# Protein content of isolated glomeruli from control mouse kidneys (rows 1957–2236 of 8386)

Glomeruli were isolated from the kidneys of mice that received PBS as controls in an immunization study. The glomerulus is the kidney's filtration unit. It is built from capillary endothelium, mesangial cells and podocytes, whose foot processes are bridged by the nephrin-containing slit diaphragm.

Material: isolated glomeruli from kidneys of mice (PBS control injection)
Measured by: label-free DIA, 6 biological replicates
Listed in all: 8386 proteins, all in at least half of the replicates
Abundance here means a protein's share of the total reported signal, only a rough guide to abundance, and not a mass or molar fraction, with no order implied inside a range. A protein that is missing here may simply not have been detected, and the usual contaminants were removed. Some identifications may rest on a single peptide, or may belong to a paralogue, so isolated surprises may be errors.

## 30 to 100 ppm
Gene	Protein name
Abcb6	ATP-binding cassette sub-family B member 6
Abcf1	ATP-binding cassette sub-family F member 1
Abraxas2	BRISC complex subunit Abraxas 2
Acly	ATP-citrate synthase
Acox2	Peroxisomal acyl-coenzyme A oxidase 2
Acsf3	Malonate--CoA ligase ACSF3, mitochondrial
Actr10	Actin-related protein 10
Adgre5	Adhesion G protein-coupled receptor E5
Adh1	Alcohol dehydrogenase 1
Afg1l	AFG1-like ATPase
Agfg1	Arf-GAP domain and FG repeat-containing protein 1
Agtrap	Type-1 angiotensin II receptor-associated protein
Aimp2	Aminoacyl tRNA synthase complex-interacting multifunctional protein 2
Akap1	A-kinase anchor protein 1, mitochondrial
Amfr	E3 ubiquitin-protein ligase AMFR
Amn	Protein amnionless
Angptl7	Angiopoietin-related protein 7
Anp32b	Acidic leucine-rich nuclear phosphoprotein 32 family member B
Ap1m1	AP-1 complex subunit mu-1
Arhgap24	Rho GTPase-activating protein 24
Arhgap27	Rho GTPase-activating protein 27
Arhgef16	Rho guanine nucleotide exchange factor 16
Arid1a	AT-rich interactive domain-containing protein 1A
Arpin	Arpin
Aurkaip1	Small ribosomal subunit protein mS38
Bcas2	Pre-mRNA-splicing factor SPF27
Bckdk	Branched-chain alpha-ketoacid dehydrogenase kinase
Bcl2l13	Bcl-2-like protein 13
Blvra	Biliverdin reductase A
Btf3l4	Transcription factor BTF3 homolog 4
C8a	Complement component C8 alpha chain
Ca4	Carbonic anhydrase 4
Cacna2d2	Voltage-dependent calcium channel subunit alpha-2/delta-2
Cand1	Cullin-associated NEDD8-dissociated protein 1
Card19	Caspase recruitment domain-containing protein 19
Cbs	Cystathionine beta-synthase
Ccdc93	Coiled-coil domain-containing protein 93
Cd200	OX-2 membrane glycoprotein
Cd99	CD99 antigen
Cdc42ep1	Cdc42 effector protein 1
Cdh5	Cadherin-5
Ceacam1	Cell adhesion molecule CEACAM1
Cfi	Complement factor I
Chmp2a	Charged multivesicular body protein 2a
Cir1	Corepressor interacting with RBPJ 1
Clasp2	CLIP-associating protein 2
Clmn	Calmin
Cmbl	Carboxymethylenebutenolidase homolog
Coasy	Bifunctional coenzyme A synthase
Col12a1	Collagen alpha-1(XII) chain
Col1a1	Collagen alpha-1(I) chain
Col4a3	Collagen alpha-3(IV) chain
Copb1	Coatomer subunit beta
Copb2	Coatomer subunit beta'
Cops8	COP9 signalosome complex subunit 8
Cpm	Carboxypeptidase M
Cpne1	Copine-1
Crb2	Protein crumbs homolog 2
Crym	Ketimine reductase mu-crystallin
Ctsh	Pro-cathepsin H
Daam1	Disheveled-associated activator of morphogenesis 1
Dap3	Small ribosomal subunit protein mS29
Dcps	m7GpppX diphosphatase
Ddb1	DNA damage-binding protein 1
Dhrs7	Dehydrogenase/reductase SDR family member 7
Dmgdh	Dimethylglycine dehydrogenase, mitochondrial
Dnajc13	J domain-containing protein
Efhd2	EF-hand domain-containing protein D2
Efnb1	Ephrin-B1
Ei24	Etoposide-induced protein 2.4
Eif2s1	Eukaryotic translation initiation factor 2 subunit 1
Eif4a2	Eukaryotic initiation factor 4A-II
Eif4e	Eukaryotic translation initiation factor 4E
Elob	Elongin-B
Emc6	ER membrane protein complex subunit 6
Eps8l2	Epidermal growth factor receptor kinase substrate 8-like protein 2
Erap1	Endoplasmic reticulum aminopeptidase 1
Exoc4	Exocyst complex component 4
Faf2	FAS-associated factor 2
Fam168a	Protein FAM168A
Fam210a	Protein FAM210A
Farsa	Phenylalanine--tRNA ligase alpha subunit
Fbn1	Fibrillin-1
Fbp2	Fructose-1,6-bisphosphatase isozyme 2
Fip1l1	Pre-mRNA 3'-end-processing factor FIP1
Fkbp3	Peptidyl-prolyl cis-trans isomerase FKBP3
Gadd45gip1	Large ribosomal subunit protein mL64
Gart	Trifunctional purine biosynthetic protein adenosine-3
Gcn1	Stalled ribosome sensor GCN1
Ghdc	GH3 domain-containing protein
Gimap1	GTPase IMAP family member 1
Gipc2	PDZ domain-containing protein GIPC2
Git1	ARF GTPase-activating protein GIT1
Glb1	Beta-galactosidase
Glul	Glutamine synthetase
Golga5	Golgin subfamily A member 5
Golgb1	Golgi autoantigen, golgin subfamily b, macrogolgin 1
Golim4	Golgi integral membrane protein 4
Gpd1l	Glycerol-3-phosphate dehydrogenase 1-like protein
Gphn	Gephyrin
Grb2	Growth factor receptor-bound protein 2
Gss	Glutathione synthetase
Gstm5	Glutathione S-transferase Mu 5
Gsto1	Glutathione S-transferase omega-1
H2-Ab1	H-2 class II histocompatibility antigen, A-D beta chain
H2-T23	H-2 class I histocompatibility antigen, D-37 alpha chain
Hacl1	2-hydroxyacyl-CoA lyase 1
Hdhd3	Haloacid dehalogenase-like hydrolase domain-containing protein 3
Hdhd5	Haloacid dehalogenase-like hydrolase domain-containing 5
Hnrnpll	Heterogeneous nuclear ribonucleoprotein L-like
Hsd11b2	11-beta-hydroxysteroid dehydrogenase type 2
Huwe1	E3 ubiquitin-protein ligase HUWE1
Hyi	Putative hydroxypyruvate isomerase
Igfbp5	Insulin-like growth factor-binding protein 5
Igfn1	Immunoglobulin-like and fibronectin type III domain-containing protein 1
Itga4	Integrin alpha-4
Itih1	Inter-alpha-trypsin inhibitor heavy chain H1
Kctd12b	BTB domain-containing protein
Kdsr	3-ketodihydrosphingosine reductase
Kif13b	Kinesin family member 13B
Klhdc7a	Kelch domain-containing protein 7A
Ksr1	Kinase suppressor of Ras 1
Lcp1	Plastin-2
Ldb3	LIM domain-binding protein 3
Lemd3	Inner nuclear membrane protein Man1
Lrrfip2	Leucine-rich repeat flightless-interacting protein 2
Lypla2	Acyl-protein thioesterase 2
Man2b1	Lysosomal alpha-mannosidase
Mapk1	Mitogen-activated protein kinase 1
MGI:1916801	Uncharacterized protein C1orf198 homolog
Mpc1	Mitochondrial pyruvate carrier 1
Mpc2	Mitochondrial pyruvate carrier 2
Mrc1	Macrophage mannose receptor 1
Mrpl23	Large ribosomal subunit protein uL23m
Mrpl38	Large ribosomal subunit protein mL38
Mrpl41	Large ribosomal subunit protein mL41
Mrpl45	Large ribosomal subunit protein mL45
Mrpl47	Large ribosomal subunit protein uL29m
Mrpl53	Large ribosomal subunit protein mL53
Mrps17	Small ribosomal subunit protein uS17m
Msi2	RNA-binding protein Musashi homolog 2
Mta3	Metastasis-associated protein MTA3
Mthfd1l	Monofunctional C1-tetrahydrofolate synthase, mitochondrial
Ncam1	Neural cell adhesion molecule 1
Ncapd2	Condensin complex subunit 1
Nceh1	Neutral cholesterol ester hydrolase 1
Nck2	Cytoplasmic protein NCK2
Ncoa5	Nuclear receptor coactivator 5
Nemp1	Nuclear envelope integral membrane protein 1
Nploc4	Nuclear protein localization protein 4 homolog
Nup133	Nuclear pore complex protein Nup133
Nup153	Nuclear pore complex protein Nup153
Nup93	Nuclear pore complex protein Nup93
Osbpl8	Oxysterol-binding protein-related protein 8
P01726	Ig lambda-1 chain V region H2020
Paics	Bifunctional phosphoribosylaminoimidazole carboxylase/phosphoribosylaminoimidazole succinocarboxamide synthetase
Pak2	Serine/threonine-protein kinase PAK 2
Pcnp	PEST proteolytic signal-containing nuclear protein
Pdgfrb	Platelet-derived growth factor receptor beta
Pea15	Astrocytic phosphoprotein PEA-15
Pfdn6	Prefoldin subunit 6
Pgam5	Serine/threonine-protein phosphatase PGAM5, mitochondrial
Pgm1	Phosphoglucomutase-1
Phgdh	D-3-phosphoglycerate dehydrogenase
Plat	Tissue-type plasminogen activator
Plin3	Perilipin-3
Plxnb1	Plexin-B1
Pnpo	Pyridoxine-5'-phosphate oxidase
Ppfibp1	Liprin-beta-1
Ppid	Peptidyl-prolyl cis-trans isomerase D
Ppil1	Peptidyl-prolyl cis-trans isomerase-like 1
Ppt1	Palmitoyl-protein thioesterase 1
Praf2	PRA1 family protein 2
Prkaa1	5'-AMP-activated protein kinase catalytic subunit alpha-1
Prkca	Protein kinase C alpha type
Prpf3	U4/U6 small nuclear ribonucleoprotein Prp3
Prps2	Ribose-phosphate pyrophosphokinase 2
Prxl2b	Prostamide/prostaglandin F synthase
Psma3	Proteasome subunit alpha type-3
Psmb2	Proteasome subunit beta type-2
Pspc1	Paraspeckle component 1
Ptgr2	Prostaglandin reductase 2
Ptk7	Inactive tyrosine-protein kinase 7
Ptprd	Receptor-type tyrosine-protein phosphatase delta
Ptprk	Receptor-type tyrosine-protein phosphatase kappa
Ptrh2	Peptidyl-tRNA hydrolase 2, mitochondrial
Pycr2	Pyrroline-5-carboxylate reductase 2
Qprt	Nicotinate-nucleotide pyrophosphorylase [carboxylating]
Rab8a	Ras-related protein Rab-8A
Rad23b	UV excision repair protein RAD23 homolog B
Rad50	DNA repair protein RAD50
Ranbp1	Ran-specific GTPase-activating protein
Rbm22	Pre-mRNA-splicing factor RBM22
Rbm8a	RNA-binding protein 8A
Rbmx	RNA-binding motif protein, X chromosome
Rbp1	Retinol-binding protein 1
Rcn1	Reticulocalbin-1
Rcn2	Reticulocalbin-2
Rexo2	Oligoribonuclease, mitochondrial
Rnaset2a/Rnaset2b	Ribonuclease T2-A
Rock1	Rho-associated protein kinase 1
Rpe	Ribulose-phosphate 3-epimerase
Rplp1	Large ribosomal subunit protein P1
Rps27l	Small ribosomal subunit protein eS27-like
Rtn3	Reticulon-3
S100a8	Protein S100-A8
Samhd1	Deoxynucleoside triphosphate triphosphohydrolase SAMHD1
Sco1	Protein SCO1 homolog, mitochondrial
Sdf2	Stromal cell-derived factor 2
Sec22b	Vesicle-trafficking protein SEC22b
Sec31b	Protein transport protein Sec31B
Sec61a1	Protein transport protein Sec61 subunit alpha isoform 1
Sec61b	Protein transport protein Sec61 subunit beta
Sf1	Splicing factor 1
Sf3b3	Splicing factor 3B subunit 3
Sh3bgrl	Adapter Sh3bgrl
Slain2	SLAIN motif-containing protein 2
Slc12a4	Solute carrier family 12 member 4
Slc22a12	Solute carrier family 22 member 12
Slc22a28	MFS domain-containing protein
Slc22a6	Solute carrier family 22 member 6
Slc27a1	Long-chain fatty acid transport protein 1
Slc9a1	Sodium/hydrogen exchanger 1
Slk	STE20-like serine/threonine-protein kinase
Sltm	SAFB-like transcription modulator
Smarca4	SWI/SNF-related matrix-associated actin-dependent regulator of chromatin subfamily A member 4
Smarca5	SWI/SNF-related matrix-associated actin-dependent regulator of chromatin subfamily A member 5
Sncg	Gamma-synuclein
Snrpa	U1 small nuclear ribonucleoprotein A
Snta1	Alpha-1-syntrophin
Son	Protein SON
Spag9	C-Jun-amino-terminal kinase-interacting protein 4
Sparc	SPARC
Specc1	Cytospin-B
Specc1l	Cytospin-A
Spink1	Serine protease inhibitor Kazal-type 1
Sptbn2	Spectrin beta chain
Ssr1	Translocon-associated protein subunit alpha
Strap	Serine-threonine kinase receptor-associated protein
Stx8	Syntaxin-8
Sun2	SUN domain-containing protein 2
Supt16h	FACT complex subunit SPT16
Surf6	Surfeit locus protein 6
Synj1	Synaptojanin-1
Synj2bp	Synaptojanin-2-binding protein
Taf8	Transcription initiation factor TFIID subunit 8
Tax1bp3	Tax1-binding protein 3
Tbca	Tubulin-specific chaperone A
Tcerg1l	Transcription elongation regulator 1-like protein
Tek	Angiopoietin-1 receptor
Thoc1	THO complex subunit 1
Timm10b	Mitochondrial import inner membrane translocase subunit Tim10 B
Tle4	Transducin-like enhancer protein 4
Tmem177	Transmembrane protein 177
Tmem259	Membralin
Tmem30a	Cell cycle control protein 50A
Tmx2	Thioredoxin-related transmembrane protein 2
Tmx3	Protein disulfide-isomerase TMX3
Tnc	Tenascin
Tomm20	Mitochondrial import receptor subunit TOM20 homolog
Tomm40	Mitochondrial import receptor subunit TOM40 homolog
Top2a	DNA topoisomerase 2-alpha
Tpd52	Tumor protein D52
Trappc3	Trafficking protein particle complex subunit 3
Trappc5	Trafficking protein particle complex subunit 5
Trip6	Thyroid receptor-interacting protein 6
Tsg101	Tumor susceptibility gene 101 protein
Tuba3a	Tubulin alpha-3 chain
Tubb6	Tubulin beta-6 chain
Ube2d3/Ube2d2	Ubiquitin-conjugating enzyme E2 D3
Uso1	General vesicular transport factor p115
Usp39	Ubiquitin carboxyl-terminal hydrolase 39
Vamp2	Vesicle-associated membrane protein 2
Vezf1	Vascular endothelial zinc finger 1
Vps4b	Vacuolar protein sorting-associated protein 4B
Washc2	WASH complex subunit 2
Wasl	Actin nucleation-promoting factor WASL
Wbp11	WW domain-binding protein 11
Zfpl1	Zinc finger protein-like 1
Znf207	BUB3-interacting and GLEBS motif-containing protein ZNF207